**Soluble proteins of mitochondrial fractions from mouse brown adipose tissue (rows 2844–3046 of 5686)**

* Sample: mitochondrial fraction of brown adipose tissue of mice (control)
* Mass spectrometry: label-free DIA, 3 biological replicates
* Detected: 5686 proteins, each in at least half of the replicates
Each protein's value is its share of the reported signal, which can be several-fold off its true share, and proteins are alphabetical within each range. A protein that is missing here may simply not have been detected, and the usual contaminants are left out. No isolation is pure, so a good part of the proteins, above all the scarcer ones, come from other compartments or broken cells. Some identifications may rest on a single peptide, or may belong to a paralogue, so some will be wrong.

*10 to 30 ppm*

| gene | description | usual location |
| --- | --- | --- |
| Aak1 | AP2-associated protein kinase 1 |  |
| Abca2 | ATP-binding cassette sub-family A member 2 | endosome membrane and lysosome |
| Abcd4 | Lysosomal cobalamin transporter ABCD4 | endoplasmic reticulum and lysosome |
| Abce1 | ATP-binding cassette sub-family E member 1 | cytoplasm and mitochondrion |
| Acp3 | Prostatic acid phosphatase | secreted and cell membrane |
| Adam10 | Disintegrin and metalloproteinase domain-containing protein 10 | cell membrane and Golgi |
| Adcy9 | Adenylate cyclase type 9 | cell membrane |
| Adissp | Adipose-secreted signaling protein | secreted |
| Adprs | ADP-ribosylhydrolase ARH3 | nucleus and cytoplasm |
| Adrb3 | Beta-3 adrenergic receptor | cell membrane |
| Adrm1 | Proteasomal ubiquitin receptor ADRM1 | cytoplasm and nucleus |
| Ago1 | Protein argonaute-1 | cytoplasm and p-body |
| Akap12 | A-kinase anchor protein 12 |  |
| Akt2 | RAC-beta serine/threonine-protein kinase | cytoplasm and nucleus |
| Alg1 | Chitobiosyldiphosphodolichol beta-mannosyltransferase | endoplasmic reticulum |
| Alg13 | UDP-N-acetylglucosamine transferase subunit ALG13 | endoplasmic reticulum |
| Ankzf1 | tRNA endonuclease ANKZF1 | cytoplasm |
| Apip | Methylthioribulose-1-phosphate dehydratase | cytoplasm |
| Apob | Apolipoprotein B-100 | cytoplasm and secreted |
| Arhgef1 | Rho guanine nucleotide exchange factor 1 |  |
| Arhgef6 | Rho guanine nucleotide exchange factor 6 | cell projection and lamellipodium |
| Arih1 | E3 ubiquitin-protein ligase ARIH1 | cytoplasm and nucleus |
| Arl2 | ADP-ribosylation factor-like protein 2 | mitochondrion and cytoplasm |
| Arpc1b | Actin-related protein 2/3 complex subunit 1B | cytoplasm and cytoskeleton |
| Aspg | 60 kDa lysophospholipase |  |
| Atp1a3 | Sodium/potassium-transporting ATPase subunit alpha-3 | cell membrane |
| Atp5if1 | ATPase inhibitor, mitochondrial | mitochondrion |
| Aurkaip1 | Small ribosomal subunit protein mS38 | mitochondrion and nucleus |
| Bmp2k | BMP-2-inducible protein kinase | nucleus |
| Bnip2 | BCL2/adenovirus E1B 19 kDa protein-interacting protein 2 | cytoplasm and perinuclear region |
| Bst2 | Bone marrow stromal antigen 2 | Golgi and cell membrane |
| Btc | Probetacellulin | secreted and extracellular space |
| Btnl9 | Butyrophilin-like protein 9 | membrane |
| C4bpa | C4b-binding protein | secreted |
| Cavin3 | Caveolae-associated protein 3 | cytoplasm and cytosol |
| Cd209d | CD209 antigen-like protein D | membrane |
| Cd59a | CD59A glycoprotein | cell membrane and secreted |
| Cd74 | H-2 class II histocompatibility antigen gamma chain | late endosome and lysosome |
| Cfd | Complement factor D | secreted |
| Ciao2a | Cytosolic iron-sulfur assembly component 2A | cytoplasm |
| Cidea | Lipid transferase CIDEA | lipid droplet and nucleus |
| Cnnm2 | Metal transporter CNNM2 | cell membrane |
| Cops2 | COP9 signalosome complex subunit 2 | cytoplasm and nucleus |
| Cops5 | COP9 signalosome complex subunit 5 | cytoplasm and cytosol |
| Cops6 | COP9 signalosome complex subunit 6 | cytoplasm and nucleus |
| Cpne2 | Copine-2 | cytoplasm and nucleus |
| Ctnnbl1 | Beta-catenin-like protein 1 | nucleus |
| Cybc1 | Cytochrome b-245 chaperone 1 | endoplasmic reticulum |
| Cyp2b10 | Unspecific monooxygenase |  |
| Cyth1 | Cytohesin-1 | cell membrane and cytoplasm |
| Dcakd | Dephospho-CoA kinase domain-containing protein |  |
| Ddi2 | Protein DDI1 homolog 2 | cytoplasm and cytosol |
| Ddrgk1 | DDRGK domain-containing protein 1 | endoplasmic reticulum |
| Derl2 | Derlin-2 | endoplasmic reticulum |
| Dhrs3 | Short-chain dehydrogenase/reductase 3 | membrane |
| Dhx29 | ATP-dependent RNA helicase DHX29 | cytoplasm |
| Diaph1 | Protein diaphanous homolog 1 | cell membrane and cell projection |
| Dmac2 | Distal membrane-arm assembly complex protein 2 | mitochondrion |
| Dnajb4 | DnaJ homolog subfamily B member 4 | cytoplasm and cell membrane |
| Dock8 | Dedicator of cytokinesis protein 8 | cytoplasm and cell membrane |
| Egfr | Epidermal growth factor receptor | cell membrane and endoplasmic reticulum |
| Eif2ak2 | Interferon-induced, double-stranded RNA-activated protein kinase | cytoplasm and nucleus |
| Eif2b4 | Translation initiation factor eIF2B subunit delta | cytoplasm and cytosol |
| Eif3j1 | Eukaryotic translation initiation factor 3 subunit J-A | cytoplasm |
| Eif4g3 | Eukaryotic translation initiation factor 4 gamma 3 |  |
| Elac2 | Zinc phosphodiesterase ELAC protein 2 | mitochondrion and nucleus |
| Endod1 | Endonuclease domain-containing 1 protein | secreted |
| Exoc8 | Exocyst complex component 8 | cytoplasm and perinuclear region |
| Fbxl4 | F-box/LRR-repeat protein 4 | cytoplasm and nucleus |
| Filip1l | Filamin A-interacting protein 1-like | cytoplasm and membrane |
| Fkbp4 | Peptidyl-prolyl cis-trans isomerase FKBP4 | cytoplasm and cytosol |
| Fmnl3 | Formin-like protein 3 | cytoplasm and cell membrane |
| Gc | Vitamin D-binding protein | secreted |
| Gigyf2 | GRB10-interacting GYF protein 2 |  |
| Git1 | ARF GTPase-activating protein GIT1 | cytoplasm and presynapse |
| Glb1l2 | Beta-galactosidase |  |
| Gng5 | Guanine nucleotide-binding protein G(I)/G(S)/G(O) subunit gamma-5 | cell membrane |
| Gnptg | N-acetylglucosamine-1-phosphotransferase subunit gamma | secreted and Golgi |
| Golgb1 | Golgi autoantigen, golgin subfamily b, macrogolgin 1 |  |
| Gpr89 | Golgi pH regulator | Golgi |
| Gpx7 | Glutathione peroxidase 7 | secreted |
| Gstm5 | Glutathione S-transferase Mu 5 | cytoplasm |
| Gucy1b1 | Guanylate cyclase soluble subunit beta-1 | cytoplasm |
| Herc4 | Probable E3 ubiquitin-protein ligase HERC4 | cytoplasm and cytosol |
| Hnrnpc | Heterogeneous nuclear ribonucleoproteins C1/C2 | nucleus |
| Ifi30 | Gamma-interferon-inducible lysosomal thiol reductase | secreted and lysosome |
| Iigp1 | Interferon-inducible GTPase 1 | cytoplasm and nucleus |
| Inpp1 | Inositol polyphosphate 1-phosphatase |  |
| Itsn2 | Intersectin-2 | cytoplasm |
| Kct2 | Keratinocyte-associated transmembrane protein 2 | membrane |
| Kiaa2013 | Uncharacterized protein KIAA2013 | membrane |
| Klkb1 | Plasma kallikrein | secreted |
| Lasp1 | LIM and SH3 domain protein 1 | cytoplasm and cell cortex |
| Lcorl | Ligand-dependent nuclear receptor corepressor-like protein | nucleus |
| Lgals8 | Galectin-8 | cytoplasmic vesicle and cytoplasm |
| Lin7c | Protein lin-7 homolog C | cell membrane and basolateral cell membrane |
| Lrrc25 | Leucine-rich repeat-containing protein 25 | membrane and cytoplasm |
| Lrrc8c | Volume-regulated anion channel subunit LRRC8C | cell membrane and endoplasmic reticulum |
| Lum | Lumican | secreted and extracellular space |
| Macf1 | Microtubule-actin cross-linking factor 1 |  |
| Map7d1 | MAP7 domain-containing protein 1 | cytoplasm and cytoskeleton |
| Mapkapk2 | MAP kinase-activated protein kinase 2 | cytoplasm and nucleus |
| Mfge8 | Lactadherin | membrane and secreted |
| Mtmr2 | Phosphatidylinositol-3,5-bisphosphate 3-phosphatase MTMR2 | cytoplasm and early endosome membrane |
| Myo1f | Myosin-1F-like protein |  |
| Nat8l | N-acetylaspartate synthetase | cytoplasm and microsome membrane |
| Neb | Nebulin |  |
| Nfia | Nuclear factor 1 A-type | nucleus |
| Nhlrc3 | NHL repeat-containing protein 3 |  |
| Nono | Non-POU domain-containing octamer-binding protein | nucleus and nucleolus |
| Nrp2 | Neuropilin-2 | membrane |
| Nudt5 | ADP-sugar pyrophosphatase | nucleus |
| Oma1 | Metalloendopeptidase OMA1, mitochondrial | mitochondrion |
| Orai1 | Calcium release-activated calcium channel protein 1 | cell membrane and basolateral cell membrane |
| P2rx5 | P2X purinoceptor 5 | cell membrane |
| Pacsin3 | Protein kinase C and casein kinase II substrate protein 3 | cytoplasm and cell membrane |
| Paqr9 | Membrane progesterone receptor epsilon | cell membrane |
| Pcmtd1 | Protein-L-isoaspartate O-methyltransferase domain-containing protein 1 | cytoplasm and membrane |
| Pcsk6 | Proprotein convertase subtilisin/kexin type 6 |  |
| Pde8a | High affinity cAMP-specific and IBMX-insensitive 3',5'-cyclic phosphodiesterase 8A |  |
| Pdss2 | All trans-polyprenyl-diphosphate synthase PDSS2 | mitochondrion |
| Pepd | Xaa-Pro dipeptidase |  |
| Pgghg | Protein-glucosylgalactosylhydroxylysine glucosidase |  |
| Pign | GPI ethanolamine phosphate transferase 1 |  |
| Pik3c3 | Phosphatidylinositol 3-kinase catalytic subunit type 3 | midbody and late endosome |
| Pik3r4 | Phosphoinositide 3-kinase regulatory subunit 4 | late endosome and cytoplasmic vesicle |
| Plekhh3 | Pleckstrin homology domain-containing family H member 3 |  |
| Plp2 | Proteolipid protein 2 | membrane |
| Plscr3 | Phospholipid scramblase 3 | mitochondrion and nucleus |
| Pnpla7 | Patatin-like phospholipase domain-containing protein 7 | endoplasmic reticulum and lipid droplet |
| Polg2 | DNA polymerase subunit gamma-2 | mitochondrion |
| Pomgnt1 | Protein O-linked-mannose beta-1,2-N-acetylglucosaminyltransferase 1 | Golgi |
| Ppdpf | Pancreatic progenitor cell differentiation and proliferation factor |  |
| Ppp2r5d | Serine/threonine-protein phosphatase 2A 56 kDa regulatory subunit |  |
| Ppp3ca | Protein phosphatase 3 catalytic subunit alpha | cytoplasm and cell membrane |
| Ppp3cb | Serine/threonine-protein phosphatase 2B catalytic subunit beta isoform | cytoplasm |
| Ppt2 | Lysosomal thioesterase PPT2 | lysosome |
| Praf2 | PRA1 family protein 2 | endosome membrane |
| Prcp | Lysosomal Pro-X carboxypeptidase | lysosome |
| Prorp | Mitochondrial ribonuclease P catalytic subunit | mitochondrion |
| Prrc2c | Protein PRRC2C | cytoplasm and stress granule |
| Psma3 | Proteasome subunit alpha type-3 | cytoplasm and nucleus |
| Psmd4 | 26S proteasome non-ATPase regulatory subunit 4 |  |
| Ptp4a2 | Protein tyrosine phosphatase type IVA 2 | cell membrane and early endosome |
| Ptpn6 | Tyrosine-protein phosphatase non-receptor type 6 | cytoplasm and nucleus |
| Q9D7E4 | UPF0449 protein C19orf25 homolog |  |
| Qpctl | Glutaminyl-peptide cyclotransferase-like protein | Golgi |
| Rab3d | Ras-related protein Rab-3D | cell membrane |
| Ralgapa1 | Ral GTPase-activating protein subunit alpha-1 | cytoplasm and nucleus |
| Rgcc | Regulator of cell cycle RGCC | cytoplasm and nucleus |
| Rgs7 | Regulator of G-protein signaling 7 | cytoplasm and cytosol |
| Rmdn2 | Regulator of microtubule dynamics protein 2 | membrane and cytoplasm |
| Rp2 | Protein XRP2 | cell membrane and cell projection |
| Rpl34 | Large ribosomal subunit protein eL34 | cytoplasm and cytosol |
| S100a6 | Protein S100-A6 | nucleus and cytoplasm |
| S100b | Protein S100-B | cytoplasm and nucleus |
| Scamp4 | Secretory carrier-associated membrane protein 4 | membrane |
| Scn7a | Sodium channel protein type 7 subunit alpha | cell membrane |
| Sec11c | Signal peptidase complex catalytic subunit SEC11C | endoplasmic reticulum |
| Selenoo | Protein adenylyltransferase SelO, mitochondrial | mitochondrion |
| Septin10 | Septin-10 | cytoplasm and cytoskeleton |
| Set | Protein SET | cytoplasm and cytosol |
| Sf1 | Splicing factor 1 | nucleus |
| Sidt2 | SID1 transmembrane family member 2 | lysosome and cell membrane |
| Sil1 | Nucleotide exchange factor SIL1 | endoplasmic reticulum |
| Sirpa | Tyrosine-protein phosphatase non-receptor type substrate 1 | membrane |
| Sirt4 | NAD-dependent protein lipoamidase sirtuin-4, mitochondrial | mitochondrion |
| Slc35b2 | Adenosine 3'-phospho 5'-phosphosulfate transporter 1 | Golgi |
| Snta1 | Alpha-1-syntrophin | cell membrane and sarcolemma |
| Son | Protein SON | nucleus |
| Sorl1 | Sortilin-related receptor | Golgi and endosome membrane |
| Spire1 | Protein spire homolog 1 |  |
| Srm | Spermidine synthase |  |
| Stx16 | Syntaxin-16 | Golgi |
| Taok3 | Serine/threonine-protein kinase TAO3 | cytoplasm and cell membrane |
| Tap2 | Antigen peptide transporter 2 | endoplasmic reticulum |
| Tars1 | Threonine--tRNA ligase 1, cytoplasmic | cytoplasm |
| Tdrd7 | Tudor domain-containing protein 7 | cytoplasm |
| Tgoln1 | Trans-Golgi network integral membrane protein 1 | cell membrane and Golgi |
| Tm9sf1 | Transmembrane 9 superfamily member 1 | lysosome and cytoplasmic vesicle |
| Tmcc3 | Transmembrane and coiled-coil domain protein 3 | endoplasmic reticulum |
| Tmem179b | Transmembrane protein 179B | membrane |
| Tmem245 | Transmembrane protein 245 | membrane |
| Tmem62 | Transmembrane protein 62 | membrane |
| Tmem63a | Mechanosensitive cation channel TMEM63A | lysosome and early endosome membrane |
| Tmf1 | TATA element modulatory factor | cytoplasm and nucleus |
| Tpm4 | Tropomyosin alpha-4 chain | cytoplasm and cytoskeleton |
| Trim56 | E3 ubiquitin-protein ligase TRIM56 | cytoplasm |
| Tspan8 | Tetraspanin-8 | cell membrane |
| Tspan9 | Tetraspanin-9 | membrane |
| Txlna | Alpha-taxilin |  |
| Ube2v1 | Ubiquitin-conjugating enzyme E2 variant 1 | nucleus |
| Unc45a | Protein unc-45 homolog A | cytoplasm and perinuclear region |
| Upf1 | Regulator of nonsense transcripts 1 | cytoplasm and p-body |
| Vps51 | Vacuolar protein sorting-associated protein 51 homolog | Golgi and recycling endosome |
| Vwf | von Willebrand factor | secreted and extracellular space |
| Washc1 | WASH complex subunit 1 | early endosome membrane and recycling endosome membrane |
| Washc3 | WASH complex subunit 3 | early endosome |
| Wdr7 | WD repeat-containing protein 7 |  |
| Wdr81 | WD repeat-containing protein 81 | early endosome membrane and late endosome membrane |
| Yif1b | Protein YIF1B | endoplasmic reticulum and Golgi |
| Zmpste24 | CAAX prenyl protease 1 homolog | endoplasmic reticulum and nucleus |
| Zw10 | Centromere/kinetochore protein zw10 homolog | cytoplasm and endoplasmic reticulum |